Title: Sonic hedgehog protein (SHH), Homo sapiens

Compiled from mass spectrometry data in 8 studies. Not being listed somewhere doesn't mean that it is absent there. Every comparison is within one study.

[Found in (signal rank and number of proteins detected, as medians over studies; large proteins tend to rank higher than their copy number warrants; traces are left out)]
- craniopharyngioma: #2900 of 5300 (1 study)
- ovarian tumor: #4100 of 8900 (1 study)
- colon organoids: #4000 of 7500 (1 study)
- transplanted colon organoids: #3900 of 6700 (1 study)
- LM2 cells: #4800 of 7400 (1 study)

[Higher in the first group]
- compound T (48 h) vs DMSO, in human PC3 cells: quantified only in PC3 T (n=3)

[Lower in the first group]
- COVID-19 patients vs healthy controls, in high-abundance-protein-depleted serum from adult humans: 3.4-fold (n=7)
- STARD7 shRNA knockdown vs control shRNA, in human MCF7 breast cancer cells: 1.5-fold (n=3)

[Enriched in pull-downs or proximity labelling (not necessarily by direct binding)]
- nanoparticle set A enrichment vs no nanoparticles, in human cerebrospinal fluid peptides in the flow-through of mixed-mode anion exchange glycopeptide enrichment: 6.3-fold (n=2)